# IFITM1 Interferon-induced transmembrane protein 1 in Homo sapiens

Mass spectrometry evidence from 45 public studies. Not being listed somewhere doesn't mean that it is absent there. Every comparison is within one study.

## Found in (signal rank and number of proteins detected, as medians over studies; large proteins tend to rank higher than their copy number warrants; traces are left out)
- trophectoderm-like cells: #890 of 8600 (1 study)
- thoracic aorta: #1300 of 6800 (1 study)
- articular chondrocytes: #1500 of 7200 (1 study)
- blood neutrophils: #1100 of 3600 (4 studies, 290 to 2500)
- T cells: #1400 of 4400 (3 studies, 1100 to 1900)
- hTERT-BJ-5ta fibroblasts: #1000 of 2300 (1 study)
- meninges: #1200 of 2400 (1 study)
- OECM-1 cells: #2000 of 6700 (1 study)
- SCC-25 cells: #1700 of 3300 (1 study)
- craniopharyngioma: #2200 of 5300 (1 study)
- kidney organoids: #1800 of 3500 (1 study)
- melanoma: #2700 of 7300 (1 study)
- pancreatic cancer cell lines: #1900 of 3500 (1 study)
- MOLM-13 cells: #2300 of 3800 (1 study)
- heart: #2400 of 4200 (1 study)
- hCMEC/D3 cells: #2200 of 3200 (1 study)
- tumor pericytes: #2900 of 5600 (1 study)
- colon: #2600 of 4300 (1 study)
- liver: #3000 of 5500 (2 studies, 1300 to 4700)
- kidney cortex: #3400 of 6200 (1 study)
- THP-1 macrophages: #3300 of 4900 (1 study)

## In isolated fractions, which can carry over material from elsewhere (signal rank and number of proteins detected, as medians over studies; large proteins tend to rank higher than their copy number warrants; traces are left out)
- endometrial tumor, extracellular vesicles: #5 of 900 (1 study)
- K562 cells, SMA-resistant membranes: #33 of 710 (1 study)
- P493-6 cells, membranes: #82 of 2700 (1 study)
- J82 cells, extracellular matrix: #60 of 430 (1 study)
- KG-1a cells, SMA-resistant membranes: #190 of 2700 (1 study)
- PANC-1 cells, extracellular vesicles: #300 of 2500 (1 study)
- Jurkat cells, SMA-resistant membranes: #430 of 1500 (1 study)
- HEK293T cells, lysosomes: #590 of 2700 (1 study)

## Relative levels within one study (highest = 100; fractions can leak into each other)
- K562 cells 100, MOLM-16 cells 81, NOMO-1 cells 5

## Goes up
- wild-type IFN-beta 10x vs mock — human A549 lung epithelial cells carrying an ISG15-promoter Renilla reporter (AIR cells) — 12x (n=3)
- IFN-beta deltaS13 1x vs mock — human A549 lung epithelial cells carrying an ISG15-promoter Renilla reporter (AIR cells) — 11x (n=3)
- IFN-beta deltaS13 10x vs mock — human A549 lung epithelial cells carrying an ISG15-promoter Renilla reporter (AIR cells) — 35x (n=3)
- chronic granulomatous disease vs healthy — purified blood neutrophil granulocytes from humans — 1.7x (n=5)
- primary colorectal cancer tumour vs normal colon tissue — formalin-fixed paraffin-embedded tissue from colorectal cancer patients — 3.6x (n=16)
- colorectal cancer vs adenoma — colorectal carcinoma tissue vs colorectal adenoma tissue — 5.2x (n=30)
- IFNγ vs untreated, in TAP2 knockout cells — human HAP1 TAP2 knockout cells — 12x (n=3)
- 50 µM mitragynine (24 h) vs DMSO vehicle — human HT-29 colorectal adenocarcinoma cells — 1.5x (n=5)
- polyomavirus BK nephropathy vs stable graft function control — formalin-fixed paraffin-embedded kidney transplant biopsies from patients — 6.2x (n=5, technical repeats)
- interferon alpha (10 ng/mL, 16 h) vs untreated — human THP-1 monocytic cells — 1.5x (n=3)

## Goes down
- rosiglitazone vs solvent control — adipocytes differentiated in culture from stromal vascular fraction cells of human subcutaneous adipose tissue — 2.5x (n=7)
- LYSET knockout vs wild type — lysosomes purified from human HEK293T cells — 6.4x (n=3)
- TR-57 (150 nM, 48 h) vs DMSO vehicle — human MDA-MB-231 triple-negative breast cancer cells — 2.2x (n=11)
- chronic vs acute stimulation at day 8 — in vitro stimulated primary human T cells — 2.5x (n=3)
- 2% DMSO vs N2B27 medium without DMSO — human naive pluripotent stem cells differentiated in 2D culture toward trophectoderm — 4.4x

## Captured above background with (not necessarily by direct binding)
- probe 1 vs Navtemadlin alone without probe — streptavidin-enriched proteins from human SJSA-1 cells photo-crosslinked with clickable probes — quantified only in Probe 1 (n=4)
- probe 2 vs Navtemadlin alone without probe — streptavidin-enriched proteins from human SJSA-1 cells photo-crosslinked with clickable probes — quantified only in Probe 2 (n=4)

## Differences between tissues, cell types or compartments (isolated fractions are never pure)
- fibroblasts vs embryonic stem cells — Homo sapiens — 1.5x lower (n=3)
- SCC-25 cells vs HSC-6 cells — Homo sapiens — 4.7x higher (n=3)

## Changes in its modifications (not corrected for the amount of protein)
- K3 ubiquitination (GlyGly-lysine) (P13164): TRAF7 knockdown vs GFP shRNA control — human meningeal cells derived from primary cells, cultured in vitro — 2.2x lower (n=3)